**Compounds identified in brewed matcha tea (Camellia sinensis)**

Matcha is a powdered green tea made from shade-grown Camellia sinensis leaves. It is not oxidized, and because the powder is suspended in the water rather than removed, the whole leaf is consumed. Matcha preparations brewed for 30 seconds to 4 hours were extracted in ethanol and profiled by reversed-phase LC-MS/MS in positive ion mode, with compounds named by spectral library matching and all brands and brewing times pooled.

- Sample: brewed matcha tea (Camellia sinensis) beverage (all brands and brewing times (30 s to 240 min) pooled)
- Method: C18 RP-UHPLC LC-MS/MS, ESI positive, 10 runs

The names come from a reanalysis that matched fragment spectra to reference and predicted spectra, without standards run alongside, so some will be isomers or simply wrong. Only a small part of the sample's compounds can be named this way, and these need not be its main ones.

{"name": "Epigallocatechin", "runs seen in": "7/10"}
{"name": "Tryptophan", "runs seen in": "6/10"}
{"name": "Afzelechin", "runs seen in": "5/10"}
{"name": "Phenylalanine", "runs seen in": "4/10"}
{"name": "Theobromine", "runs seen in": "3/10"}

Epigallocatechin, a green-tea catechin, is the most consistently matched compound. Theobromine and the amino acids tryptophan and phenylalanine are also found. Shading before harvest is known to raise the free amino acid content of the leaves used for matcha.